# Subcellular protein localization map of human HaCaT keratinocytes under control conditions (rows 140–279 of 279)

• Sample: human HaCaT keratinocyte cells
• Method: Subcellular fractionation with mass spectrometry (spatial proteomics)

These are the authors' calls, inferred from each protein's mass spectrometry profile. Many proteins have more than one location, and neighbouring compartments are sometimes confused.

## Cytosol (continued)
• NPM3 [O75607] [UniProt gives nucleus and nucleolus]
• NSFL1C [Q9UNZ2]
• NTMT1 [Q9BV86] [UniProt gives nucleus]
• NUCKS1 [Q9H1E3] [UniProt gives nucleus and chromosome]
• NUDC [Q9Y266]
• OLA1 [Q9NTK5]
• OSTF1 [Q92882]
• OTUB1 [Q96FW1]
• PAFAH1B1 [P43034]
• PAFAH1B2 [P68402]
• PAICS [P22234]
• PARK7 [Q99497]
• PCMT1 [P22061]
• PCNA [P12004] [UniProt gives nucleus]
• PCNP [Q8WW12] [UniProt gives nucleus]
• PDCD4 [Q53EL6]
• PDIA4 [P13667] [UniProt gives endoplasmic reticulum and melanosome]
• PDLIM1 [O00151]
• PEBP1 [P30086]
• PFDN5 [Q99471]
• PFDN6 [O15212]
• PFKP [Q01813]
• PFN1 [P07737]
• PGAM1 [P18669]
• PGD [P52209]
• PGK1 [P00558]
• PGLS [O95336]
• PIR [O00625]
• PKM [P14618]
• PML [P29590]
• PPA1 [Q15181]
• PPIA [P62937]
• PPID [Q08752]
• PPM1G [O15355]
• PPME1 [Q9Y570]
• PPP1R7 [Q15435] [UniProt gives nucleus]
• PPP2CA [P67775]
• PPP2R2A [P63151]
• PPP5C [P53041]
• PRDX1 [Q06830]
• PRDX2 [P32119]
• PRDX3 [P30048]
• PRDX5 [P30044]
• PRDX6 [P30041]
• PRKAR2A [P13861]
• PRKCSH [P14314] [UniProt gives endoplasmic reticulum]
• PSAT1 [Q9Y617]
• PSMA3 [P25788]
• PSMA5 [P28066]
• PSMA6 [P60900]
• PSMB9 [P28065]
• PSMD9 [O00233]
• PSME1 [Q06323]
• PSME2 [Q9UL46]
• PSME3 [P61289]
• PTGES3 [Q15185]
• PXN [P49023]
• PYGB [P11216]
• PYGL [P06737]
• RAD23B [P54727]
• RANBP1 [P43487]
• RNH1 [P13489]
• RNPEP [Q9H4A4] [UniProt gives secreted]
• RPA1 [P27694] [UniProt gives nucleus and pml body]
• RPS21 [P63220]
• RPSA [P08865]
• S100A11 [P31949]
• S100A2 [P29034]
• S100A6 [P06703]
• SERPINB1 [P30740]
• SERPINB13 [Q9UIV8]
• SERPINB2 [P05120]
• SERPINB5 [P36952] [UniProt gives secreted and extracellular space]
• SERPINB6 [P35237]
• SET [Q01105]
• SFN [P31947]
• SH3GLB1 [Q9Y371]
• SH3GLB2 [Q9NR46]
• SHMT1 [P34896]
• SNCG [O76070]
• SOD1 [P00441]
• SORD [Q00796] [UniProt gives mitochondrion and cell projection]
• SPAG9 [O60271]
• SRI [P30626]
• SSB [P05455] [UniProt gives nucleus]
• ST13 [P50502]
• STIP1 [P31948]
• STRAP [Q9Y3F4]
• SUGT1 [Q9Y2Z0]
• SUMF2 [Q8NBJ7] [UniProt gives endoplasmic reticulum]
• SUPT16H [Q9Y5B9] [UniProt gives nucleus and chromosome]
• TAGLN2 [P37802]
• TALDO1 [P37837]
• TARS1 [P26639]
• TBCA [O75347]
• TES [Q9UGI8]
• TFG [Q92734] [UniProt gives endoplasmic reticulum]
• TIPRL [O75663]
• TKT [P29401]
• TMOD3 [Q9NYL9]
• TMSB10 [P63313]
• TMSB4X [P62328]
• TPD52 [P55327]
• TPD52L2 [O43399]
• TPI1 [P60174]
• TPM3 [P06753]
• TPM4 [P67936]
• TRAFD1 [O14545]
• TRIM16 [O95361]
• TTLL12 [Q14166]
• TUBA1B [P68363]
• TUBA1C [Q9BQE3]
• TUBA4A [P68366]
• TUBB4B [P68371]
• TUBB8 [Q3ZCM7]
• TWF1 [Q12792]
• TXN [P10599]
• TXNDC17 [Q9BRA2]
• TXNDC5 [Q8NBS9] [UniProt gives endoplasmic reticulum]
• TXNL1 [O43396]
• UBA1 [P22314]
• UBE2V1 [Q13404] [UniProt gives nucleus]
• UCHL3 [P15374]
• UGP2 [Q16851]
• USP5 [P45974]
• VAT1 [Q99536]
• VCL [P18206]
• VCP [P55072]
• VTA1 [Q9NP79]
• WARS1 [P23381]
• WDR1 [O75083]
• WDR77 [Q9BQA1]
• XPO7 [Q9UIA9]
• YARS1 [P54577]
• YWHAB [P31946]
• YWHAE [P62258]
• YWHAG [P61981]
• YWHAH [Q04917]
• YWHAQ [P27348]
• YWHAZ [P63104]